# Homo sapiens IFNGR1, Interferon gamma receptor 1

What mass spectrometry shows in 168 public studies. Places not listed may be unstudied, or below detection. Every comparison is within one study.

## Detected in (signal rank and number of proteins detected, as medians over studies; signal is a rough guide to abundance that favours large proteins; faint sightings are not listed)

- PSN1 cells; rank 620 of 8900 (1 study)
- IMR-90 cells; rank 1600 of 7500 (1 study)
- Ewing sarcoma cells; rank 2000 of 7300 (1 study)
- BT-549 cells; rank 2000 of 7200 (2 studies, 1800 to 2100)
- induced hepatocytes; rank 2200 of 5900 (1 study)
- HT-29 cells; rank 2800 of 9100 (3 studies, 1400 to 6400)
- A549-ACE2 cells (Homo sapiens with Severe acute respiratory syndrome-related coronavirus); rank 2400 of 5700 (1 study)
- microglia; rank 3000 of 7200 (1 study)
- neutrophils; rank 2500 of 5000 (1 study)
- Huh7 cells; rank 3600 of 9800 (3 studies, 2700 to 4500)
- NB4 cells; rank 2300 of 3800 (1 study)
- interventricular septum; rank 2700 of 5400 (1 study)
- A549-ACE2 cells (Homo sapiens with Severe acute respiratory syndrome coronavirus 2); rank 3000 of 5700 (1 study)
- A549-ACE2 cells; rank 3000 of 5700 (1 study)
- HCCLM3 cells; rank 3100 of 5800 (1 study)
- COR-L24 cells; rank 3900 of 8500 (1 study)
- THP-1 macrophages; rank 3200 of 5600 (2 studies, 2800 to 3600)
- A673 cells; rank 3700 of 6300 (1 study)
- HEK293 cells; rank 4300 of 8400 (6 studies, 2400 to 6900)
- peripheral blood mononuclear cells; rank 3900 of 6600 (1 study)
- valve interstitial cells; rank 4100 of 7600 (1 study)
- Flp-In 293 cells; rank 4200 of 7700 (1 study)
- astrocytes (Homo sapiens with Human immunodeficiency virus 1 with Severe acute respiratory syndrome coronavirus 2); rank 3600 of 5600 (1 study)
- tumor pericytes; rank 3600 of 5600 (1 study)
- MDA-MB-468 cells; rank 4500 of 8800 (2 studies, 4400 to 4600)
- monocyte-derived macrophages; rank 3600 of 5500 (2 studies, 3000 to 4300)
- pancreatic tumor; rank 4200 of 7600 (1 study)
- MDA-MB-231 cells; rank 4000 of 6700 (8 studies, middle half 3100 to 4900)
- CD4+ T cells; rank 4300 of 7700 (1 study)
- proximal tubular epithelial cells; rank 3900 of 6400 (1 study)
- N/TERT-1 keratinocytes; rank 4100 of 6900 (1 study)
- gastric cancer cell lines; rank 4300 of 7500 (1 study)
- pericytes (Homo sapiens with Severe acute respiratory syndrome coronavirus 2); rank 4000 of 6500 (1 study)
- HEK293T cells; rank 4100 of 6800 (4 studies, 2700 to 6600)
- 1321N1 cells; rank 5200 of 11000 (1 study)
- HepG2 cells; rank 4600 of 8200 (7 studies, 2100 to 5200)
- pericytes (Homo sapiens with Human immunodeficiency virus 1 with Severe acute respiratory syndrome coronavirus 2); rank 4100 of 6500 (1 study)
- astrocytes (Homo sapiens with Severe acute respiratory syndrome coronavirus 2); rank 3800 of 5600 (1 study)
- bronchial epithelial cells (Homo sapiens with Severe acute respiratory syndrome coronavirus 2); rank 3700 of 5400 (1 study)
- thoracic aorta; rank 4200 of 6800 (1 study)
- iPSC-derived microglia; rank 4100 of 6500 (1 study)
- SW1463 cells; rank 4800 of 8600 (1 study)
- DLD-1 cells; rank 4900 of 8900 (3 studies, 1800 to 5500)
- fibroblasts (Homo sapiens with Human betaherpesvirus 5); rank 4300 of 6900 (1 study)
- OCI-Ly1 cells; rank 4600 of 7900 (1 study)
- colorectal cancer organoids; rank 4200 of 6200 (1 study)
- SU.86.86 cells; rank 4800 of 7900 (1 study)
- iPSC-derived macrophages; rank 5200 of 9100 (1 study)
- K562 cells; rank 4300 of 6200 (1 study)
- U937 cells; rank 4700 of 7300 (1 study)
- HCT116 cells; rank 5100 of 8300 (3 studies, 3500 to 7500)
- A549 cells; rank 5000 of 7500 (2 studies, 4800 to 5100)
- induced pluripotent stem cells; rank 4900 of 7100 (3 studies, 3100 to 5400)
- colon organoids; rank 5000 of 7400 (1 study)
- fibroblasts (Homo sapiens with Murine respirovirus); rank 5000 of 7300 (1 study)
- fibroblasts; rank 5000 of 7300 (1 study)
- SNU-C5 cells (Homo sapiens with Escherichia coli); rank 5700 of 9100 (1 study)
- SNU-C5 cells; rank 5300 of 8000 (1 study)
- embryonic stem cells; rank 5800 of 9300 (2 studies, 5200 to 6400)
- embryoid bodies; rank 5800 of 9500 (1 study)
- SK-N-BE(2) cells; rank 5200 of 7600 (1 study)
- MCF10A cells; rank 5400 of 7800 (2 studies, 4300 to 6400)
- lung; rank 6000 of 9800 (2 studies, 5900 to 6200)
- foreskin fibroblasts; rank 5800 of 9000 (1 study)
- A549 cells (Homo sapiens with Influenza A virus); rank 5800 of 8600 (1 study)
- mammary xenograft tumor (Homo sapiens with Mus musculus); rank 5700 of 8100 (1 study)
- colorectal tumor; rank 6300 of 10000 (1 study)
- T-REx-293 cells; rank 6300 of 8900 (1 study)
- SK-MEL-28 cells; rank 7200 of 11000 (1 study)
- LS180 cells; rank 7600 of 11000 (1 study)

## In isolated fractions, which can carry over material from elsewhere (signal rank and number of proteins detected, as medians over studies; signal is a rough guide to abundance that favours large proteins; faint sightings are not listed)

- BJAB cells, cell surface; rank 130 of 940 (1 study)
- B cells, cell surface (Homo sapiens with Human gammaherpesvirus 4); rank 95 of 410 (1 study)
- IMR-90 cells, insoluble fraction; rank 570 of 7300 (1 study)
- N/TERT keratinocytes, cell surface; rank 350 of 2800 (1 study)
- MIA PaCa-2 cells, cell surface; rank 270 of 1300 (1 study)
- PANC-1 cells, cell surface; rank 300 of 1400 (1 study)
- Caco-2 cells, extracellular vesicles; rank 330 of 1700 (1 study)
- HEK293T cells, lysosomes; rank 480 of 2700 (1 study)
- KOPN-8 cells, cell surface; rank 430 of 2100 (1 study)
- EBV B lymphoblastoid cells, cell surface; rank 500 of 2700 (1 study)
- TOM-1 cells, cell surface; rank 480 of 2300 (1 study)
- REH cells, cell surface; rank 520 of 2300 (1 study)
- SEM cells, cell surface; rank 570 of 2400 (1 study)
- pancreatic stellate cells, cell surface; rank 500 of 1800 (1 study)
- T128 cells, cell surface; rank 680 of 2800 (1 study)
- SUP-B15 cells, cell surface; rank 670 of 2300 (1 study)
- K562 cells, lysosomal insoluble fraction; rank 900 of 3600 (1 study)
- myoblasts, membranes; rank 850 of 3000 (1 study)
- plasma cells, cell surface; rank 930 of 3500 (1 study)
- pancreatic cancer cell lines, cell surface; rank 980 of 3600 (1 study)
- A549 cells, early endosomes (Homo sapiens with Influenza A virus); rank 1700 of 7400 (1 study)
- A549 cells, late endosomes (Homo sapiens with Influenza A virus); rank 1900 of 7200 (1 study)

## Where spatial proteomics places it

- plasma membrane; HEK293 cells, iNeurons

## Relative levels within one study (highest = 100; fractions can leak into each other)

- upper aerodigestive tract cancer cell lines 100, pancreas cancer cell lines 77, stomach cancer cell lines 77, biliary tract cancer cell lines 73, down to soft tissue cancer cell lines 29
- BT-549 cells 100, HCC1187 cells 30, HCC70 cells 28, HCC1937 cells 25, down to SK-BR-3 cells 16
- SUM149PT cells 100, MDA-MB-157 cells 74, HCC38 cells 49, HCC1143 cells 45, down to T47D cells 28
- BT-549 cells 100, MDA-MB-468 cells 32, HCC1599 cells 21, HCC1937 cells 20, down to SUM185PE cells 16
- HT-29 cells 100, induced pluripotent stem cells 38, RKO cells 22
- TOM-1 cells cell surface 100, EBV B lymphoblastoid cells cell surface 98, KOPN-8 cells cell surface 88, REH cells cell surface 68, down to RS4;11 cells cell surface 13
- COG-LL-317 cells 100, KOPN-8 cells 92, COG-LL-356h cells 84, COG-LL-355h cells 76, down to MOLT-13 cells 33
- COR-L24 cells 100, SU.86.86 cells 46, KYSE-270 cells 18, TT cells 5
- fractions of HEK293T cells: REEP5-positive ER membrane vesicles 100, microsomes 72, whole 31
- fractions of HEK293T cells: SEC61b-positive ER membrane vesicles 100, microsomes 92, whole 39
- fractions of MDA-MB-231 cells: small extracellular vesicles 100, blebbisomes 63, motile vesicles 32, large extracellular vesicles 23

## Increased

- human A375 melanoma cells; vemurafenib (24 h) vs untreated: 1.6× (n=3)
- human stem cell-derived lung alveolar type II epithelial cells; nsp15 K290A EndoU mutant vs wild-type SARS-CoV-2 (72 h): 2.2× (n=3)
- primary human brain astrocytes cultured from healthy cortical tissue; SARS-CoV-2 infection vs mock: 1.7× (n=3)
- primary human brain astrocytes cultured from healthy cortical tissue; HIV-1 and SARS-CoV-2 co-infection vs mock: 2.1× (n=3)
- primary B cells isolated from human peripheral blood and cultured; EBV infection (2 days) vs uninfected: 2× (n=3)
- primary B cells isolated from human peripheral blood and cultured; EBV infection (4 days) vs uninfected: 1.5× (n=3)
- human Caco-2 cells; TNFa-mix vs untreated: 11× (n=6)
- primary human intrahepatic cholangiocytes grown in culture; 3 µM Compound X (18 h) vs DMSO vehicle: 1.7× (n=3)
- differentiated epithelial cells of human colon organoids grown in vitro vs stem cells of human colon organoids grown in vitro; differentiated cells vs stem cells: 1.7× (n=3)
- primary human coronary artery endothelial cells cultured for 7 days; 1% O2 vs 20% O2 for 7 days: quantified only in 1% O2 (n=5)
- cultured human cells (FamC set); Torin plus CK2 inhibitor vs Torin alone: 1.6× (n=4)
- cultured human cells (FamC set); Torin plus ATR inhibitor vs Torin alone: 8.8× (n=4)
- cultured human cells (FamB set); Torin plus ATR inhibitor vs Torin alone: 5.1× (n=4)
- cultured human cells; STM METTL3 inhibitor vs DMSO: 1.8× (n=4)
- normal human dermal fibroblasts cultured in vitro; conversion into adipocyte-like cells vs non-converted fibroblasts: 3.9× (n=6)
- normal human epidermal keratinocytes cultured from neonatal foreskin; Q-VD-OPh vs DMSO vehicle: 1.7× (n=3)
- FACS-sorted erythroid cells from in vitro differentiation of human CD34+ hematopoietic stem and progenitor cells; orthochromatic stage vs polychromatophilic stage: 1.5× (n=4)
- human Hap1 cells; chloroquine vs untreated: 4.4× (n=2)
- human Hap1 cells; chloroquine vs untreated, both DDI2 knockout: 3.8× (n=2)
- human HEK293 cells; AOX expression in COX6B1 knockout vs COX6B1 knockout: 1.7× (n=3)
- human HEK293T cells; MG132 vs DMSO in complete medium: 2.9× (n=4)
- human HEK293T cells; MG132 vs DMSO in cysteine-free medium: 2.1× (n=4)
- human HFFF-TERT fibroblasts; MG132 (from 2 h after infection) vs no MG132, in vaccinia virus infection at 12 h: 2.3× (n=3)
- human HMC3 microglial cells; Torin2 (24 h) vs DMSO: 3.9× (n=3)
- human HT-1080 fibrosarcoma cells; elesclomol with CuCl2 vs vehicle (DMSO): 1.8× (n=3)
- human HT-1080 fibrosarcoma cells; RSL3 vs vehicle (DMSO): 2.3× (n=3)
- human Huh7 hepatoma cells; 1 mM FAC vs untreated: 1.6× (n=4)
- human Huh7 hepatoma cells; 10 mM FAC vs untreated: 2.6× (n=4)
- human Huh7 hepatoma cells; 1 mM FAC with copper vs untreated: 1.6× (n=4)
- human Huh7 hepatoma cells; 10 mM FAC with copper vs untreated: 2.2× (n=4)
- proliferative early-passage human IMR90 lung fibroblasts; serum starvation (0.01% FBS, 1 day) vs complete medium: 1.5× (n=3)
- induced hepatocytes differentiated from human iPSCs in culture vs human induced pluripotent stem cells; induced hepatocytes vs iPSCs, both control: 1.7× (n=5)
- human Ff-I01 iPSCs differentiated into hepatocyte-like cells in 2D culture; day 13 of differentiation vs day 0 iPSCs: 2.8× (n=3)
- human Ff-I01 iPSCs differentiated into hepatocyte-like cells in 2D culture; day 17 of differentiation vs day 0 iPSCs: 4.7× (n=2)
- human Ff-I01 iPSCs differentiated into hepatocyte-like cells in 2D culture; day 21 of differentiation vs day 0 iPSCs: 8.3× (n=3)
- human jejunal enteroids derived from adult stem cells; basal-out suspension culture vs Matrigel culture, both in differentiation medium for 6 days: 3.4× (n=4)
- human jejunal enteroids derived from adult stem cells; apical-out suspension culture vs Matrigel culture, both in differentiation medium for 6 days: 3.7× (n=4)
- chronically BRAF-inhibitor adapted human K029A melanoma cells; pitavastatin (24 h) vs DMSO, in LacZ-expressing cells: 1.5× (n=3)
- human K562 leukemia cells; CDS2 knockout vs control sgRNA: 1.6× (n=4)
- lysosomes isolated by Lyso-IP from human K562 CRISPRi cells (total lysosomal extract); MYLIP knockdown vs non-targeting control: 2.2× (n=3)
- lysosomes isolated by Lyso-IP from human K562 CRISPRi cells (total lysosomal extract); ATP6V1E1 knockdown vs non-targeting control: 3.1× (n=3)
- human K562 cells; 10-fold excess cysteine vs complete medium (24 h): 7× (n=4)
- human LX2 hepatic stellate cells; A-83-01 vs no inhibitor, both with TGFb: 2.5× (n=3)
- human MCF7 breast cancer cells; co-culture with MDA-MB-231 cells (24 h, Transwell) vs culture alone: 1.3× (n=3)
- human MDA-MB-231 breast cancer cells; PLXNB2 siRNA knockdown vs control siRNA, both as clusters: 2× (n=3)
- human MDA-MB-231 breast cancer cells; palbociclib (7 days) vs DMSO, in serum-containing medium: 3.5× (n=2)
- human MDA-MB-231 breast cancer cells; palbociclib (7 days) vs DMSO, serum-free medium for the last 24 h: 2.3× (n=3)
- human OCI-Ly18 diffuse large B cell lymphoma cells; EZH2 inhibitor vs DMSO: 2× (n=4)
- human OCI-Ly18 diffuse large B cell lymphoma cells; DOT1L inhibitor plus EZH2 inhibitor vs DMSO: 2× (n=4)
- human OCI-Ly7 diffuse large B cell lymphoma cells; EZH2 inhibitor vs DMSO: 1.7× (n=4)
- human OCI-Ly8 diffuse large B cell lymphoma cells; EZH2 inhibitor vs DMSO: 1.8× (n=4)
- human OCI-Ly8 diffuse large B cell lymphoma cells; DOT1L inhibitor plus EZH2 inhibitor vs DMSO: 1.6× (n=4)
- human PANC-1 pancreatic cancer cells; RMC-7977 (168 h) vs DMSO: 1.6× (n=3)
- in vitro differentiated human SGBS adipocytes; 10 µM TBBPA vs DMSO (8 days): 1.9× (n=4)
- retinoic acid-differentiated human SH-SY5Y neuroblastoma cells; BCH-HSP-C01 vs DMSO vehicle, in AP4B1 knockout cells: 2× (n=6)
- human SH-SY5Y neuroblastoma cells; differentiation for 10 days vs undifferentiated, wild type: 2.6× (n=3)
- human SK-N-BE2 neuroblastoma cells expressing Cas9; MPP8 knockout vs non-targeting control: quantified only in MPP8 knockout (n=3)
- human SW1222 colorectal cancer cells; acidic pH 6.4 vs pH 7.4, both in hypoxia: 2.2× (n=3)
- PMA-differentiated human THP-1 macrophages vs human THP-1 cells; PMA-differentiated M0 macrophages vs undifferentiated THP-1 monocytes: 3.3× (n=3)
- human TOV-112D ovarian cancer cells treated with transfection reagent; tRNALeu(TAA) transfection vs no tRNA, both with 100 nM camptothecin: 1.7× (n=3)
- small extracellular vesicles from human triple-negative breast cancer cells; chloroquine vs untreated: 2× (n=3)
- small extracellular vesicles from human triple-negative breast cancer cells; chloroquine vs untreated, both in MAP1LC3B knockout: 1.9× (n=2)
- human U1 promonocytic cells latently infected with HIV-1; prostratin vs untreated: 2.5× (n=3)
- human VCaP prostate cancer cells after 2 days in hormone-deprived medium; 1 nM R1881 for 28 h vs DMSO: 2.2× (n=3)
- human VL-17A cells (HepG2 derivative overexpressing alcohol dehydrogenase and CYP2E1); 100 mM ethanol for 48 h vs untreated: 1.7× (n=5)

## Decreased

- human 22Rv1 prostate cancer cells vs human RWPE-1 benign prostate epithelial cells; 22Rv1 prostate cancer cells vs benign RWPE-1 cells, both in MEM: 3.6× (n=3)
- human A549 lung epithelial cells; A. baumannii outer membrane vesicles (100 μg/ml, 3 h) vs PBS: 1.9× (n=5)
- embryoid bodies differentiated from human hi12 iPSCs vs human hi12 induced pluripotent stem cells; embryoid bodies vs iPSCs: 1.5× (n=3)
- embryoid bodies differentiated from human H9 embryonic stem cells vs human H9 embryonic stem cells; embryoid body differentiation vs undifferentiated stem cells: 1.7× (n=3)
- embryoid bodies differentiated from human HS980 embryonic stem cells vs human HS980 embryonic stem cells; embryoid body differentiation vs undifferentiated stem cells: 1.3× (n=3)
- FACS-sorted erythroid cells from in vitro differentiation of human CD34+ hematopoietic stem and progenitor cells; polychromatophilic stage vs late basophilic stage: 1.9× (n=4)
- left ventricular myocardium of adult women; non-peripartum cardiomyopathy vs healthy donors: 1.5× (n=4)
- human HEK293 cells; COX6B1 knockout vs wild type: 2.1× (n=3)
- human HEK293 wild-type cells; hypoxia (1% O2, 1 week) vs normoxia (21% O2): 1.6× (n=3)
- extracellular vesicles from human HEK-293T cells; TSPAN2 overexpression vs CD63 overexpression: 2.9× (n=3)
- human HEK293T cells; cysteine-free medium vs complete medium (24 h): 1.7× (n=4)
- human HEK293T cells; 10-fold excess cysteine vs complete medium (24 h): 2× (n=4)
- human HEK293T cells; MLN4924 vs DMSO in cysteine-free medium: 1.5× (n=4)
- human HepG2 hepatoma cells; acetaminophen plus interleukin-6 vs interleukin-6 alone: 2× (n=3)
- human HepG2 hepatoma cells; acetaminophen vs DMSO vehicle: 2.1× (n=3)
- human HL-60 acute myeloid leukemia cells; venetoclax-azacitidine resistant subline vs parental: 2× (n=4)
- NP-40-insoluble fraction of human IMR90 lung fibroblasts; replicative senescent vs proliferative: 1.8× (n=4)
- NP-40-insoluble fraction of human IMR90 lung fibroblasts; replicative senescent vs proliferative, both ATP-supplemented: 1.7× (n=4)
- total lysate of human IMR90 lung fibroblasts; replicative senescent vs proliferative: 1.6× (n=4)
- proliferative early-passage human IMR90 lung fibroblasts; Inflachromene (5 days) vs untreated: 1.9× (n=3)
- human hiPSC-derived Ngn2-induced neurons vs human hiPSCs; Ngn2-induced neurons (18 days) vs hiPSCs: 2.5× (n=2)
- human iPSC-derived macrophages (KOLF2 line) differentiated in culture; LPS (6 h) vs unstimulated: 1.7× (n=3)
- human KOLF2.1J iPSCs differentiated into neurons in culture; day 3 of neuronal differentiation vs undifferentiated iPSCs: 2.8× (n=5)
- human KOLF2.1J iPSCs differentiated into neurons in culture; day 7 of neuronal differentiation vs undifferentiated iPSCs: 3.6× (n=5)
- human KOLF2.1J iPSCs differentiated into neurons in culture; day 10 of neuronal differentiation vs undifferentiated iPSCs: 2.3× (n=5)
- human KOLF2.1J iPSCs differentiated into neurons in culture; day 14 of neuronal differentiation vs undifferentiated iPSCs: 1.8× (n=5); this study has 2 more such comparisons
- human LNCaP prostate cancer cells vs human RWPE-1 benign prostate epithelial cells; LNCaP prostate cancer cells vs benign RWPE-1 cells, both in MEM: 4.1× (n=3)
- early-stage non-small cell lung cancer tumours; large cell neuroendocrine carcinoma vs adenocarcinoma: 1.4× (n=10)
- FACS-sorted green-labelled human M1B26 cells (transformed MCF10A derivative) vs FACS-sorted red-labelled human MCF10A breast epithelial cells; transformed M1B26 cells vs MCF10A cells: 1.5× (n=5)
- human PaTu-8902 pancreatic cancer cells; 5 uM brequinar (7 days) vs DMSO: 1.4× (n=3)
- human PC3 prostate cancer cells vs human RWPE-1 benign prostate epithelial cells; PC3 prostate cancer cells vs benign RWPE-1 cells, both in MEM: 2× (n=3)
- primary proximal tubular epithelial cells cultured from human kidney; hypoxia (1% O2, 24 h) vs normoxia (20% O2, 24 h): 1.4× (n=3)
- PMA-differentiated human THP-1 macrophages; MVA infection (12 h) vs mock-infected (12 h): 2.8× (n=2)
- PMA-differentiated human THP-1 macrophages; MVA infection with cytosine arabinoside (12 h) vs mock-infected (12 h): 2.6× (n=2)
- human U251 glioblastoma cells under continuous temozolomide treatment; temozolomide for 3 days vs untreated: 1.9× (n=5)
- human U251 glioblastoma cells under continuous temozolomide treatment; temozolomide for 6 days vs untreated: 3× (n=5)
- human U937 promonocytic cells; DON vs untreated: 1.9× (n=3)
- human U937 promonocytic cells; DON plus prostratin vs untreated: 1.9× (n=3)

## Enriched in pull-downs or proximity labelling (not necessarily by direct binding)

- streptavidin pull-downs of biotinylated proteins from CD9-knockout human A549 lung epithelial cells; CD9-TurboID vs cytosolic TurboID, 30 min biotin: quantified only in CD9 uninfected 30 min (n=3)
- streptavidin pull-downs of biotinylated proteins from CD9-knockout human A549 lung epithelial cells; CD9-TurboID vs cytosolic TurboID, 60 min biotin: quantified only in CD9 uninfected 60 min (n=3)
- streptavidin pull-downs of biotinylated proteins from CD9-knockout human A549 lung epithelial cells; CD9-TurboID vs cytosolic TurboID, 240 min biotin: quantified only in CD9 uninfected 240 min (n=3)
- streptavidin pull-downs of surface proximity-biotinylated proteins from human BLM melanoma cells; anti-PD-L1 proximity biotinylation pull-down vs IgG1 isotype control: 4.5× (n=3)
- BirA*-FLAG bait BioID streptavidin pull-downs from human Flp-In T-REx 293 cells; Kir2.1 Δ314-315 mutant BioID vs transmembrane control BioID: quantified only in Kir2.1 mutant (n=3)
- streptavidin pull-downs of biotinylated proteins from human HEK293 cells; TurboID-CFTR WT pull-down vs non-transfected cells: quantified only in TurboID-CFTR WT (n=4)
- streptavidin pull-downs of miniTurbo proximity labelling in human Flp-In T-REx 293 cells; LYN-miniTurbo pull-down vs GFP-miniTurbo, both DMSO: 12× (n=3)
- cell surface of human 293T cells; biotinylated glycoproteins vs non-biotinylated background, TECPR2 mutant cells: 49× (n=4)
- streptavidin pull-downs from human HEK293T cells; miniTurbo-CSNK1G1 (30 min biotin) vs miniTurbo-V5 alone (60 min biotin): quantified only in CK1γ1 bait (n=3)
- anti-FLAG pull-downs from human HEK293T cells transiently transfected with 3xFLAG-TMEM106B; wild-type FLAG-TMEM106B pull-down vs negative control: 2.6× (n=3)
- anti-FLAG pull-downs from human HEK293T cells transiently transfected with 3xFLAG-TMEM106B; FLAG-TMEM106B K3A/K14A pull-down vs negative control: 2.7× (n=3)
- streptavidin pull-downs of biotinylated proteins from human HEK293 T-REx cells expressing miniTurboID-V5; PRICKLE3 miniTurboID vs miniTurboID alone: 3.3× (n=5)
- anti-FLAG pull-downs from human Huh7 cells expressing FLAG-tagged dengue virus envelope protein; wild-type envelope pull-down vs control pull-down: quantified only in Huh7 WT E (n=3)
- anti-FLAG pull-downs from human Huh7 cells expressing FLAG-tagged dengue virus envelope protein; E273T envelope pull-down vs control pull-down: quantified only in Huh7 E273T (n=3)
- anti-FLAG pull-downs from human MDA-MB-231 cells; Flag-UBL3 pull-down vs Flag empty vector: 6.2× (n=3)
- anti-FLAG pull-downs from human MDA-MB-231 cells; Flag-UBL3 pull-down vs Flag-UBL3 C113/114A mutant pull-down: quantified only in Flag-UBL3 (n=3)
- streptavidin pull-downs of cell-surface proximity-labelled human MEL562 melanoma cells; TLR7 probe vs IgG control: quantified only in TLR7 probe (n=3)
- streptavidin pull-downs of biotinylated proteins from human MRC-5/hTERT lung fibroblasts expressing TurboID fusions; TYK2-TurboID vs TurboID-GFP-NES, both with IFN-α2 for 20 min: quantified only in TYK2 20 min (n=3)
- streptavidin pull-downs of biotinylated proteins from human MRC-5/hTERT lung fibroblasts expressing TurboID fusions; TYK2-TurboID vs TurboID-GFP-NES, both with IFN-α2 for 120 min: quantified only in TYK2 120 min (n=3)
- NeutrAvidin pull-downs from polarized human T84 cell monolayers on transwell inserts; basolateral biotinylated pull-down vs non-biotinylated background: 5.6× (n=4)

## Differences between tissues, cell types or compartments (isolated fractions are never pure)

- Homo sapiens CD4+ T cells; membrane/organelle fraction vs cytosol, resting cells: 3.1× higher (n=3)
- cortical brain tissue of healthy adult humans; isolated cerebral vessels vs bulk cortical tissue: 2.2× higher (n=4)
- Homo sapiens; immortalized HCMEC/D3 cells vs primary HBMVEC: 2.4× higher (n=3)
- human HEK293T cells expressing cleavable epitope-tagged REEP5; microsomes vs cell lysate: 2.1× higher (n=3)
- human HEK293T cells expressing cleavable epitope-tagged SEC61b; microsomes vs cell lysate: 2.1× higher (n=3)
- Homo sapiens; HT-29 cells vs iPSCs: 2.6× higher (n=3)
- extracellular vesicles from human MDA-MB-231 breast cancer cells; MoVes vs small EVs: 2.8× lower (n=3)
- Homo sapiens cell surface; RS4;11 B-ALL cells vs EBV B lymphoblastoid cells: 4.2× lower (n=3)

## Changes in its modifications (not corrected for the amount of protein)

- S327 phosphorylation (P15260): human DLD-1 cells; 10% serum (10 min) vs untreated: 4.3× higher (n=4)
- S327 phosphorylation (P15260): human skin-derived mast cells cultured from skin; SCF (8 min) vs untreated: quantified only in SCF 8 min (n=3)
- S327 phosphorylation (P15260): human skin-derived mast cells cultured from foreskin tissue; SCF (8 min) vs untreated: quantified only in SCF 8 min (n=3)
- S387 phosphorylation (P15260): human DLD-1 cells; 10% serum (10 min) vs untreated: 3.1× lower (n=4)
- S399 phosphorylation (P15260): human DLD-1 cells; 10% serum (10 min) vs untreated: 1.9× higher (n=4)
- T295 phosphorylation (P15260): human D425 medulloblastoma cells; Prostetin (250 nM, 1 h) vs DMSO, both stimulated with bFGF: 1.6× lower (n=3)
- T295 phosphorylation (P15260): human PANC-1 pancreatic carcinoma cells; vvDD-IL2 vaccinia virus infection vs mock: 1.7× higher (n=4)
- Y304 phosphorylation (P15260): human OVCAR-8 ovarian cancer cells; brigatinib (2.5 µM, 24 h) vs untreated: 1.9× higher (n=3)
- Y304 tyrosine phosphorylation (P15260): human TMD8 B-cell lymphoma cells expressing analog-sensitive CSK-T266G; 3-IB-PP1 (15 min) vs DMSO: 2× higher (n=2)
- Y311 phosphotyrosine (P15260): orthotopic xenograft tumours of human HPAF-II pancreatic cancer cells in NSG mice; ETC-159 (56 h) vs vehicle: 1.6× higher (n=5)